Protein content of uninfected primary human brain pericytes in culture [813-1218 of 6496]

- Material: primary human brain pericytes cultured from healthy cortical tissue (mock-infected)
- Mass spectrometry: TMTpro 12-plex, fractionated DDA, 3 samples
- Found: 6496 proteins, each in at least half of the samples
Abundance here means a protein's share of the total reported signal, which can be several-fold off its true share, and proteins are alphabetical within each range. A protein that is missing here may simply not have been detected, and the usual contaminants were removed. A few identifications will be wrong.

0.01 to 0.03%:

| Symbol | Protein id | Protein name |
| --- | --- | --- |
| AASS | Q9UDR5 | Alpha-aminoadipic semialdehyde synthase, mitochondrial |
| ABCC3 | O15438 | ATP-binding cassette sub-family C member 3 |
| ABCF1 | Q8NE71 | ATP-binding cassette sub-family F member 1 |
| ABHD14B | Q96IU4 | Putative protein-lysine deacylase ABHD14B |
| ABLIM3 | O94929 | Actin-binding LIM protein 3 |
| ACAA1 | P09110 | 3-ketoacyl-CoA thiolase, peroxisomal |
| ACACA | Q13085 | Acetyl-CoA carboxylase 1 |
| ACADVL | P49748 | Very long-chain specific acyl-CoA dehydrogenase, mitochondrial |
| ACSL5 | Q9ULC5 | Long-chain-fatty-acid--CoA ligase 5 |
| ADA | P00813 | Adenosine deaminase |
| ADH1B | P00325 | All-trans-retinol dehydrogenase [NAD(+)] ADH1B |
| ADK | P55263 | Adenosine kinase |
| AIFM1 | O95831 | Apoptosis-inducing factor 1, mitochondrial |
| AIMP1 | Q12904 | Aminoacyl tRNA synthase complex-interacting multifunctional protein 1 |
| AIMP2 | Q13155 | Aminoacyl tRNA synthase complex-interacting multifunctional protein 2 |
| AK1 | P00568 | Adenylate kinase isoenzyme 1 |
| AK4 | P27144 | Adenylate kinase 4, mitochondrial |
| AKR1B10 | O60218 | Aldo-keto reductase family 1 member B10 |
| AKR7A2 | O43488 | Aflatoxin B1 aldehyde reductase member 2 |
| ALDH1B1 | P30837 | Aldehyde dehydrogenase X, mitochondrial |
| ALDH6A1 | Q02252 | Methylmalonate-semialdehyde/malonate-semialdehyde dehydrogenase [acylating], mitochondrial |
| ALYREF | Q86V81 | THO complex subunit 4 |
| ANP32A | P39687 | Acidic leucine-rich nuclear phosphoprotein 32 family member A |
| AP1G1 | O43747 | AP-1 complex subunit gamma-1 |
| AP3D1 | O14617 | AP-3 complex subunit delta-1 |
| APOL2 | Q9BQE5 | Apolipoprotein L2 |
| ASAH1 | Q13510 | Acid ceramidase |
| ATP13A1 | Q9HD20 | Endoplasmic reticulum transmembrane helix translocase |
| ATP2B4 | P23634 | Plasma membrane calcium-transporting ATPase 4 |
| ATP5IF1 | Q9UII2 | ATPase inhibitor, mitochondrial |
| ATP6V1E1 | P36543 | V-type proton ATPase subunit E 1 |
| BIN1 | O00499 | Myc box-dependent-interacting protein 1 |
| BLMH | Q13867 | Bleomycin hydrolase |
| BSG | P35613 | Basigin |
| BTF3 | P20290 | Transcription factor BTF3 |
| BUB3 | O43684 | Mitotic checkpoint protein BUB3 |
| CACYBP | Q9HB71 | Calcyclin-binding protein |
| CAMK2D | Q13557 | Calcium/calmodulin-dependent protein kinase type II subunit delta |
| CAPZA1 | P52907 | F-actin-capping protein subunit alpha-1 |
| CBR1 | P16152 | Carbonyl reductase [NADPH] 1 |
| CBX3 | Q13185 | Chromobox protein homolog 3 |
| CCDC47 | Q96A33 | PAT complex subunit CCDC47 |
| CD151 | P48509 | CD151 antigen |
| CDC42BPB | Q9Y5S2 | Serine/threonine-protein kinase MRCK beta |
| CDC5L | Q99459 | Cell division cycle 5-like protein |
| CDK5RAP3 | Q96JB5 | CDK5 regulatory subunit-associated protein 3 |
| CES1 | P23141 | Liver carboxylesterase 1 |
| CFL2 | Q9Y281 | Cofilin-2 |
| CHD4 | Q14839 | Chromodomain-helicase-DNA-binding protein 4 |
| CHID1 | Q9BWS9 | Chitinase domain-containing protein 1 |
| CHMP2A | O43633 | Charged multivesicular body protein 2a |
| CLIC4 | Q9Y696 | Chloride intracellular channel protein 4 |
| CLINT1 | Q14677 | Clathrin interactor 1 |
| CLTA | P09496 | Clathrin light chain A |
| CMBL | Q96DG6 | Carboxymethylenebutenolidase homolog |
| CNN2 | Q99439 | Calponin-2 |
| CNOT1 | A5YKK6 | CCR4-NOT transcription complex subunit 1 |
| COL12A1 | Q99715 | Collagen alpha-1(XII) chain |
| COL6A2 | P12110 | Collagen alpha-2(VI) chain |
| COMT | P21964 | Catechol O-methyltransferase |
| COPE | O14579 | Coatomer subunit epsilon |
| COPS2 | P61201 | COP9 signalosome complex subunit 2 |
| COX5A | P20674 | Cytochrome c oxidase subunit 5A, mitochondrial |
| COX5B | P10606 | Cytochrome c oxidase subunit 5B, mitochondrial |
| COX7B | P24311 | Cytochrome c oxidase subunit 7B, mitochondrial |
| CPT1A | P50416 | Carnitine O-palmitoyltransferase 1, liver isoform |
| CPT2 | P23786 | Carnitine O-palmitoyltransferase 2, mitochondrial |
| CRTAP | O75718 | Cartilage-associated protein |
| CSRP1 | P21291 | Cysteine and glycine-rich protein 1 |
| CSTB | P04080 | Cystatin-B |
| CTNNB1 | P35222 | Catenin beta-1 |
| CTNND1 | O60716 | Catenin delta-1 |
| CTSL | P07711 | Procathepsin L |
| CYB5B | O43169 | Cytochrome b5 type B |
| CYB5R1 | Q9UHQ9 | NADH-cytochrome b5 reductase 1 |
| CYFIP1 | Q7L576 | Cytoplasmic FMR1-interacting protein 1 |
| DARS2 | Q6PI48 | Aspartate--tRNA ligase, mitochondrial |
| DCTN2 | Q13561 | Dynactin subunit 2 |
| DCXR | Q7Z4W1 | L-xylulose reductase |
| DDX23 | Q9BUQ8 | Probable ATP-dependent RNA helicase DDX23 |
| DDX24 | Q9GZR7 | ATP-dependent RNA helicase DDX24 |
| DDX39B | Q13838 | Spliceosome RNA helicase DDX39B |
| DDX3X | O00571 | ATP-dependent RNA helicase DDX3X |
| DDX6 | P26196 | Probable ATP-dependent RNA helicase DDX6 |
| DEK | P35659 | Protein DEK |
| DHRS7 | Q9Y394 | Dehydrogenase/reductase SDR family member 7 |
| DKC1 | O60832 | H/ACA ribonucleoprotein complex subunit DKC1 |
| DNAJB1 | P25685 | DnaJ homolog subfamily B member 1 |
| DNAJC10 | Q8IXB1 | DnaJ homolog subfamily C member 10 |
| DNAJC13 | O75165 | DnaJ homolog subfamily C member 13 |
| DNAJC3 | Q13217 | DnaJ homolog subfamily C member 3 |
| DNAJC7 | Q99615 | DnaJ homolog subfamily C member 7 |
| DTYMK | P23919 | Thymidylate kinase |
| DUT | P33316 | Deoxyuridine 5'-triphosphate nucleotidohydrolase, mitochondrial |
| DYNC1I2 | Q13409 | Cytoplasmic dynein 1 intermediate chain 2 |
| ECI1 | P42126 | Enoyl-CoA delta isomerase 1, mitochondrial |
| ECPAS | Q5VYK3 | Proteasome adapter and scaffold protein ECM29 |
| EFHD2 | Q96C19 | EF-hand domain-containing protein D2 |
| EHD1 | Q9H4M9 | EH domain-containing protein 1 |
| EIF2A | Q9BY44 | Eukaryotic translation initiation factor 2A |
| EIF2S2 | P20042 | Eukaryotic translation initiation factor 2 subunit 2 |
| EIF3D | O15371 | Eukaryotic translation initiation factor 3 subunit D |
| EIF3G | O75821 | Eukaryotic translation initiation factor 3 subunit G |
| EIF3H | O15372 | Eukaryotic translation initiation factor 3 subunit H |
| EIF4A2 | Q14240 | Eukaryotic initiation factor 4A-II |
| EIF4E | P06730 | Eukaryotic translation initiation factor 4E |
| EIF4H | Q15056 | Eukaryotic translation initiation factor 4H |
| EIF5 | P55010 | Eukaryotic translation initiation factor 5 |
| ELOB | Q15370 | Elongin-B |
| ENPP1 | P22413 | Ectonucleotide pyrophosphatase/phosphodiesterase family member 1 |
| EPS8 | Q12929 | Epidermal growth factor receptor kinase substrate 8 |
| ERLIN1 | O75477 | Erlin-1 |
| ERLIN2 | O94905 | Erlin-2 |
| ERO1A | Q96HE7 | ERO1-like protein alpha |
| ESD | P10768 | S-formylglutathione hydrolase |
| ETF1 | P62495 | Eukaryotic peptide chain release factor subunit 1 |
| FAF2 | Q96CS3 | FAS-associated factor 2 |
| FAP | Q12884 | Prolyl endopeptidase FAP |
| FARSA | Q9Y285 | Phenylalanine--tRNA ligase alpha subunit |
| FECH | P22830 | Ferrochelatase, mitochondrial |
| FEN1 | P39748 | Flap endonuclease 1 |
| FERMT2 | Q96AC1 | Fermitin family homolog 2 |
| FKBP10 | Q96AY3 | Peptidyl-prolyl cis-trans isomerase FKBP10 |
| FKBP1A | P62942 | Peptidyl-prolyl cis-trans isomerase FKBP1A |
| FKBP7 | Q9Y680 | Peptidyl-prolyl cis-trans isomerase FKBP7 |
| FKBP8 | Q14318 | Peptidyl-prolyl cis-trans isomerase FKBP8 |
| FLII | Q13045 | Protein flightless-1 homolog |
| FSCN1 | Q16658 | Fascin |
| FTL | P02792 | Ferritin light chain |
| FTSJ3 | Q8IY81 | pre-rRNA 2'-O-ribose RNA methyltransferase FTSJ3 |
| FUBP3 | Q96I24 | Far upstream element-binding protein 3 |
| FUS | P35637 | RNA-binding protein FUS |
| FXR1 | P51114 | RNA-binding protein FXR1 |
| FYCO1 | Q9BQS8 | FYVE and coiled-coil domain-containing protein 1 |
| GBF1 | Q92538 | Golgi-specific brefeldin A-resistance guanine nucleotide exchange factor 1 |
| GEMIN5 | Q8TEQ6 | Gem-associated protein 5 |
| GFM1 | Q96RP9 | Elongation factor G, mitochondrial |
| GFPT1 | Q06210 | Glutamine--fructose-6-phosphate aminotransferase [isomerizing] 1 |
| GLB1 | P16278 | Beta-galactosidase |
| GLRX3 | O76003 | Glutaredoxin-3 |
| GMPS | P49915 | GMP synthase [glutamine-hydrolyzing] |
| GNAI2 | P04899 | Guanine nucleotide-binding protein G(i) subunit alpha-2 |
| GNAS | Q5JWF2 | Guanine nucleotide-binding protein G(s) subunit alpha isoforms XLas |
| GNS | P15586 | N-acetylglucosamine-6-sulfatase |
| GOLGA3 | Q08378 | Golgin subfamily A member 3 |
| GOLGA4 | Q13439 | Golgin subfamily A member 4 |
| GPC1 | P35052 | Glypican-1 |
| GPX8 | Q8TED1 | Probable glutathione peroxidase 8 |
| GSTM3 | P21266 | Glutathione S-transferase Mu 3 |
| GUSB | P08236 | Beta-glucuronidase |
| H1-10 | Q92522 | Histone H1.10 |
| H1-2 | P16403 | Histone H1.2 |
| H1-3 | P16402 | Histone H1.3 |
| H2AC25 | Q7L7L0 | Histone H2A type 3 |
| HACD3 | Q9P035 | Very-long-chain (3R)-3-hydroxyacyl-CoA dehydratase 3 |
| HCFC1 | P51610 | Host cell factor 1 |
| HEBP1 | Q9NRV9 | Heme-binding protein 1 |
| HGS | O14964 | Hepatocyte growth factor-regulated tyrosine kinase substrate |
| HINT1 | P49773 | Adenosine 5'-monophosphoramidase HINT1 |
| HM13 | Q8TCT9 | Signal peptide peptidase |
| HNRNPH1 | P31943 | Heterogeneous nuclear ribonucleoprotein H |
| HNRNPH2 | P55795 | Heterogeneous nuclear ribonucleoprotein H2 |
| HNRNPUL1 | Q9BUJ2 | Heterogeneous nuclear ribonucleoprotein U-like protein 1 |
| HSD17B12 | Q53GQ0 | Very-long-chain 3-oxoacyl-CoA reductase |
| HSPH1 | Q92598 | Heat shock protein 105 kDa |
| HTATIP2 | Q9BUP3 | Protein HTATIP2 |
| IGF2BP3 | O00425 | Insulin-like growth factor 2 mRNA-binding protein 3 |
| IKBIP | Q70UQ0 | Inhibitor of nuclear factor kappa-B kinase-interacting protein |
| ILVBL | A1L0T0 | 2-hydroxyacyl-CoA lyase 2 |
| INF2 | Q27J81 | Inverted formin-2 |
| IPO5 | O00410 | Importin-5 |
| IPO7 | O95373 | Importin-7 |
| IPO9 | Q96P70 | Importin-9 |
| ITGA5 | P08648 | Integrin alpha-5 |
| KANK2 | Q63ZY3 | KN motif and ankyrin repeat domain-containing protein 2 |
| KLC1 | Q07866 | Kinesin light chain 1 |
| KYAT3 | Q6YP21 | Kynurenine--oxoglutarate transaminase 3 |
| KYNU | Q16719 | Kynureninase |
| LACTB | P83111 | Serine beta-lactamase-like protein LACTB, mitochondrial |
| LAMA4 | Q16363 | Laminin subunit alpha-4 |
| LIMS1 | P48059 | LIM and senescent cell antigen-like-containing domain protein 1 |
| LRRC47 | Q8N1G4 | Leucine-rich repeat-containing protein 47 |
| LSS | P48449 | Lanosterol synthase |
| MAGOH | P61326 | Protein mago nashi homolog |
| MAN2B1 | O00754 | Lysosomal alpha-mannosidase |
| MAPRE1 | Q15691 | Microtubule-associated protein RP/EB family member 1 |
| MAT2B | Q9NZL9 | Methionine adenosyltransferase 2 subunit beta |
| MCAM | P43121 | Cell surface glycoprotein MUC18 |
| MCM4 | P33991 | DNA replication licensing factor MCM4 |
| MCM5 | P33992 | DNA replication licensing factor MCM5 |
| MCM6 | Q14566 | DNA replication licensing factor MCM6 |
| MCM7 | P33993 | DNA replication licensing factor MCM7 |
| MFGE8 | Q08431 | Lactadherin |
| MGST1 | P10620 | Microsomal glutathione S-transferase 1 |
| MIA3 | Q5JRA6 | Transport and Golgi organization protein 1 homolog |
| MLEC | Q14165 | Malectin |
| MME | P08473 | Neprilysin |
| MPV17 | P39210 | Mitochondrial inner membrane protein Mpv17 |
| MRPL11 | Q9Y3B7 | Large ribosomal subunit protein uL11m |
| MRPL28 | Q13084 | Large ribosomal subunit protein bL28m |
| MRPS5 | P82675 | Small ribosomal subunit protein uS5m |
| MT-CO2 | P00403 | Cytochrome c oxidase subunit 2 |
| MTCH2 | Q9Y6C9 | Mitochondrial carrier homolog 2 |
| MYBBP1A | Q9BQG0 | Myb-binding protein 1A |
| MYO6 | Q9UM54 | Unconventional myosin-VI |
| NAP1L4 | Q99733 | Nucleosome assembly protein 1-like 4 |
| NAPA | P54920 | Alpha-soluble NSF attachment protein |
| NAPG | Q99747 | Gamma-soluble NSF attachment protein |
| NASP | P49321 | Nuclear autoantigenic sperm protein |
| NAT10 | Q9H0A0 | RNA cytidine acetyltransferase |
| NDUFA10 | O95299 | NADH dehydrogenase [ubiquinone] 1 alpha subcomplex subunit 10, mitochondrial |
| NDUFA4 | O00483 | Cytochrome c oxidase subunit NDUFA4 |
| NDUFA9 | Q16795 | NADH dehydrogenase [ubiquinone] 1 alpha subcomplex subunit 9, mitochondrial |
| NDUFV1 | P49821 | NADH dehydrogenase [ubiquinone] flavoprotein 1, mitochondrial |
| NEK9 | Q8TD19 | Serine/threonine-protein kinase Nek9 |
| NID1 | P14543 | Nidogen-1 |
| NID2 | Q14112 | Nidogen-2 |
| NIPSNAP3A | Q9UFN0 | Protein NipSnap homolog 3A |
| NIT2 | Q9NQR4 | Omega-amidase NIT2 |
| NME1 | P15531 | Nucleoside diphosphate kinase A |
| NME3 | Q13232 | Nucleoside diphosphate kinase 3 |
| NOP2 | P46087 | 28S rRNA (cytosine(4447)-C(5))-methyltransferase |
| NOP58 | Q9Y2X3 | Nucleolar protein 58 |
| NSDHL | Q15738 | Sterol-4-alpha-carboxylate 3-dehydrogenase, decarboxylating |
| NSFL1C | Q9UNZ2 | NSFL1 cofactor p47 |
| NUCB1 | Q02818 | Nucleobindin-1 |
| NUCB2 | P80303 | Nucleobindin-2 |
| NUP153 | P49790 | Nuclear pore complex protein Nup153 |
| NUP205 | Q92621 | Nuclear pore complex protein Nup205 |
| NUP98 | P52948 | Nuclear pore complex protein Nup98-Nup96 |
| OPTN | Q96CV9 | Optineurin |
| PABPC1 | P11940 | Polyadenylate-binding protein 1 |
| PABPC4 | Q13310 | Polyadenylate-binding protein 4 |
| PAFAH1B1 | P43034 | Platelet-activating factor acetylhydrolase IB subunit beta |
| PAFAH1B2 | P68402 | Platelet-activating factor acetylhydrolase IB subunit alpha2 |
| PALLD | Q8WX93 | Palladin |
| PALM2AKAP2 | Q9Y2D5 | PALM2-AKAP2 fusion protein |
| PCMT1 | P22061 | Protein-L-isoaspartate(D-aspartate) O-methyltransferase |
| PCYT1A | P49585 | Choline-phosphate cytidylyltransferase A |
| PDAP1 | Q13442 | 28 kDa heat- and acid-stable phosphoprotein |
| PDCD11 | Q14690 | Protein RRP5 homolog |
| PDHB | P11177 | Pyruvate dehydrogenase E1 component subunit beta, mitochondrial |
| PDHX | O00330 | Pyruvate dehydrogenase protein X component, mitochondrial |
| PDLIM5 | Q96HC4 | PDZ and LIM domain protein 5 |
| PDXK | O00764 | Pyridoxal kinase |
| PEPD | P12955 | Xaa-Pro dipeptidase |
| PES1 | O00541 | Pescadillo homolog |
| PFN2 | P35080 | Profilin-2 |
| PGRMC1 | O00264 | Membrane-associated progesterone receptor component 1 |
| PGRMC2 | O15173 | Membrane-associated progesterone receptor component 2 |
| PHLDB1 | Q86UU1 | Pleckstrin homology-like domain family B member 1 |
| PICALM | Q13492 | Phosphatidylinositol-binding clathrin assembly protein |
| PLAA | Q9Y263 | Phospholipase A-2-activating protein |
| PLEKHO2 | Q8TD55 | Pleckstrin homology domain-containing family O member 2 |
| PLXNB2 | O15031 | Plexin-B2 |
| PMPCA | Q10713 | Mitochondrial-processing peptidase subunit alpha |
| PMPCB | O75439 | Mitochondrial-processing peptidase subunit beta |
| PNN | Q9H307 | Pinin |
| POFUT1 | Q9H488 | GDP-fucose protein O-fucosyltransferase 1 |
| POLR2B | P30876 | DNA-directed RNA polymerase II subunit RPB2 |
| PPIF | P30405 | Peptidyl-prolyl cis-trans isomerase F, mitochondrial |
| PPM1G | O15355 | Protein phosphatase 1G |
| PPP1R7 | Q15435 | Protein phosphatase 1 regulatory subunit 7 |
| PPP5C | P53041 | Serine/threonine-protein phosphatase 5 |
| PRMT5 | O14744 | Protein arginine N-methyltransferase 5 |
| PRPF40A | O75400 | Pre-mRNA-processing factor 40 homolog A |
| PSAT1 | Q9Y617 | Phosphoserine aminotransferase |
| PSMB2 | P49721 | Proteasome subunit beta type-2 |
| PSMB4 | P28070 | Proteasome subunit beta type-4 |
| PSMD4 | P55036 | 26S proteasome non-ATPase regulatory subunit 4 |
| PSMD5 | Q16401 | 26S proteasome non-ATPase regulatory subunit 5 |
| PSMD7 | P51665 | 26S proteasome non-ATPase regulatory subunit 7 |
| PSMD8 | P48556 | 26S proteasome non-ATPase regulatory subunit 8 |
| PSME3 | P61289 | Proteasome activator complex subunit 3 |
| PSPC1 | Q8WXF1 | Paraspeckle component 1 |
| PTGES2 | Q9H7Z7 | Prostaglandin E synthase 2 |
| PTGES3 | Q15185 | Prostaglandin E synthase 3 |
| PTPN1 | P18031 | Tyrosine-protein phosphatase non-receptor type 1 |
| PTPN11 | Q06124 | Tyrosine-protein phosphatase non-receptor type 11 |
| RAB18 | Q9NP72 | Ras-related protein Rab-18 |
| RAB3GAP1 | Q15042 | Rab3 GTPase-activating protein catalytic subunit |
| RAB3GAP2 | Q9H2M9 | Rab3 GTPase-activating protein non-catalytic subunit |
| RAC1 | P63000 | Ras-related C3 botulinum toxin substrate 1 |
| RANGAP1 | P46060 | Ran GTPase-activating protein 1 |
| RAP1GDS1 | P52306 | Rap1 GTPase-GDP dissociation stimulator 1 |
| RBM12 | Q9NTZ6 | RNA-binding protein 12 |
| RBM14 | Q96PK6 | RNA-binding protein 14 |
| RBM25 | P49756 | RNA-binding protein 25 |
| RBM39 | Q14498 | RNA-binding protein 39 |
| RCC2 | Q9P258 | Protein RCC2 |
| RMDN1 | Q96DB5 | Regulator of microtubule dynamics protein 1 |
| RNPEP | Q9H4A4 | Aminopeptidase B |
| ROCK1 | Q13464 | Rho-associated protein kinase 1 |
| RPA1 | P27694 | Replication protein A 70 kDa DNA-binding subunit |
| RPL26 | P61254 | Large ribosomal subunit protein uL24 |
| RPL36 | Q9Y3U8 | Large ribosomal subunit protein eL36 |
| RPL36A | P83881 | Large ribosomal subunit protein eL42 |
| RPL37A | P61513 | Large ribosomal subunit protein eL43 |
| RPL38 | P63173 | Large ribosomal subunit protein eL38 |
| RPLP2 | P05387 | Large ribosomal subunit protein P2 |
| RPS12 | P25398 | Small ribosomal subunit protein eS12 |
| RPS14 | P62263 | Small ribosomal subunit protein uS11 |
| RPS20 | P60866 | Small ribosomal subunit protein uS10 |
| RRP12 | Q5JTH9 | RRP12-like protein |
| RTN3 | O95197 | Reticulon-3 |
| RTRAF | Q9Y224 | RNA transcription, translation and transport factor protein |
| S100A11 | P31949 | Protein S100-A11 |
| S100A13 | Q99584 | Protein S100-A13 |
| SACM1L | Q9NTJ5 | Phosphatidylinositol-3-phosphatase SAC1 |
| SAE1 | Q9UBE0 | SUMO-activating enzyme subunit 1 |
| SAFB | Q15424 | Scaffold attachment factor B1 |
| SAMD9 | Q5K651 | Sterile alpha motif domain-containing protein 9 |
| SAR1A | Q9NR31 | Small COPII coat GTPase SAR1A |
| SARNP | P82979 | SAP domain-containing ribonucleoprotein |
| SCFD1 | Q8WVM8 | Sec1 family domain-containing protein 1 |
| SCPEP1 | Q9HB40 | Retinoid-inducible serine carboxypeptidase |
| SCRN1 | Q12765 | Secernin-1 |
| SDF4 | Q9BRK5 | 45 kDa calcium-binding protein |
| SDHB | P21912 | Succinate dehydrogenase [ubiquinone] iron-sulfur subunit, mitochondrial |
| SEC11A | P67812 | Signal peptidase complex catalytic subunit SEC11A |
| SEC23IP | Q9Y6Y8 | SEC23-interacting protein |
| SEC24D | O94855 | Protein transport protein Sec24D |
| SEC63 | Q9UGP8 | Translocation protein SEC63 homolog |
| SEPTIN11 | Q9NVA2 | Septin-11 |
| SEPTIN8 | Q92599 | Septin-8 |
| SERPINE2 | P07093 | Glia-derived nexin |
| SET | Q01105 | Protein SET |
| SF1 | Q15637 | Splicing factor 1 |
| SF3A3 | Q12874 | Splicing factor 3A subunit 3 |
| SFXN3 | Q9BWM7 | Sideroflexin-3 |
| SH3GL1 | Q99961 | Endophilin-A2 |
| SKIC3 | Q6PGP7 | Superkiller complex protein 3 |
| SLC16A3 | O15427 | Monocarboxylate transporter 4 |
| SLC25A12 | O75746 | Electrogenic aspartate/glutamate antiporter SLC25A12, mitochondrial |
| SLC25A13 | Q9UJS0 | Electrogenic aspartate/glutamate antiporter SLC25A13, mitochondrial |
| SLTM | Q9NWH9 | SAFB-like transcription modulator |
| SMARCA5 | O60264 | SWI/SNF-related matrix-associated actin-dependent regulator of chromatin subfamily A member 5 |
| SMCHD1 | A6NHR9 | Structural maintenance of chromosomes flexible hinge domain-containing protein 1 |
| SNRPA | P09012 | U1 small nuclear ribonucleoprotein A |
| SNRPA1 | P09661 | U2 small nuclear ribonucleoprotein A' |
| SNRPB2 | P08579 | U2 small nuclear ribonucleoprotein B'' |
| SNRPD2 | P62316 | Small nuclear ribonucleoprotein Sm D2 |
| SNW1 | Q13573 | SNW domain-containing protein 1 |
| SNX1 | Q13596 | Sorting nexin-1 |
| SPART | Q8N0X7 | Spartin |
| SQOR | Q9Y6N5 | Sulfide:quinone oxidoreductase, mitochondrial |
| SRP14 | P37108 | Signal recognition particle 14 kDa protein |
| SRP9 | P49458 | Signal recognition particle 9 kDa protein |
| SRPRA | P08240 | Signal recognition particle receptor subunit alpha |
| SRPRB | Q9Y5M8 | Signal recognition particle receptor subunit beta |
| SRRM2 | Q9UQ35 | Serine/arginine repetitive matrix protein 2 |
| SRSF6 | Q13247 | Serine/arginine-rich splicing factor 6 |
| SRSF7 | Q16629 | Serine/arginine-rich splicing factor 7 |
| STAT2 | P52630 | Signal transducer and activator of transcription 2 |
| STIM1 | Q13586 | Stromal interaction molecule 1 |
| STK10 | O94804 | Serine/threonine-protein kinase 10 |
| STMN1 | P16949 | Stathmin |
| STOM | P27105 | Stomatin |
| SUGT1 | Q9Y2Z0 | Protein SGT1 homolog |
| TAPBP | O15533 | Tapasin |
| TBL1XR1 | Q9BZK7 | F-box-like/WD repeat-containing protein TBL1XR1 |
| TBL2 | Q9Y4P3 | Transducin beta-like protein 2 |
| TES | Q9UGI8 | Testin |
| TFG | Q92734 | Protein TFG |
| TGM2 | P21980 | Protein-glutamine gamma-glutamyltransferase 2 |
| THYN1 | Q9P016 | Thymocyte nuclear protein 1 |
| TIMM44 | O43615 | Mitochondrial import inner membrane translocase subunit TIM44 |
| TJP1 | Q07157 | Tight junction protein 1 |
| TJP2 | Q9UDY2 | Tight junction protein 2 |
| TM9SF2 | Q99805 | Transmembrane 9 superfamily member 2 |
| TMED7 | Q9Y3B3 | Transmembrane emp24 domain-containing protein 7 |
| TMED9 | Q9BVK6 | Transmembrane emp24 domain-containing protein 9 |
| TMEM14C | Q9P0S9 | Transmembrane protein 14C |
| TMEM214 | Q6NUQ4 | Transmembrane protein 214 |
| TMT1A | Q9H8H3 | Thiol S-methyltransferase TMT1A |
| TMX1 | Q9H3N1 | Thioredoxin-related transmembrane protein 1 |
| TNC | P24821 | Tenascin |
| TNPO1 | Q92973 | Transportin-1 |
| TOP2B | Q02880 | DNA topoisomerase 2-beta |
| TOR1AIP1 | Q5JTV8 | Torsin-1A-interacting protein 1 |
| TP53BP1 | Q12888 | TP53-binding protein 1 |
| TPD52L2 | O43399 | Tumor protein D54 |
| TPM3 | P06753 | Tropomyosin alpha-3 chain |
| TRA2B | P62995 | Transformer-2 protein homolog beta |
| TRIOBP | Q9H2D6 | TRIO and F-actin-binding protein |
| TRIP11 | Q15643 | Thyroid receptor-interacting protein 11 |
| TRNT1 | Q96Q11 | CCA tRNA nucleotidyltransferase 1, mitochondrial |
| TSN | Q15631 | Translin |
| TSPO | P30536 | Translocator protein |
| TUBA4A | P68366 | Tubulin alpha-4A chain |
| TUBB | P07437 | Tubulin beta chain |
| TUBB6 | Q9BUF5 | Tubulin beta-6 chain |
| TWF2 | Q6IBS0 | Twinfilin-2 |
| TYMP | P19971 | Thymidine phosphorylase |
| U2SURP | O15042 | U2 snRNP-associated SURP motif-containing protein |
| UACA | Q9BZF9 | Uveal autoantigen with coiled-coil domains and ankyrin repeats |
| UBA2 | Q9UBT2 | SUMO-activating enzyme subunit 2 |
| UBE2M | P61081 | NEDD8-conjugating enzyme Ubc12 |
| UBLCP1 | Q8WVY7 | Ubiquitin-like domain-containing CTD phosphatase 1 |
| USP7 | Q93009 | Ubiquitin carboxyl-terminal hydrolase 7 |
| VAPB | O95292 | Vesicle-associated membrane protein-associated protein B/C |
| VPS29 | Q9UBQ0 | Vacuolar protein sorting-associated protein 29 |
| WASHC5 | Q12768 | WASH complex subunit 5 |
| XPNPEP1 | Q9NQW7 | Xaa-Pro aminopeptidase 1 |
| YWHAH | Q04917 | 14-3-3 protein eta |
| ZYX | Q15942 | Zyxin |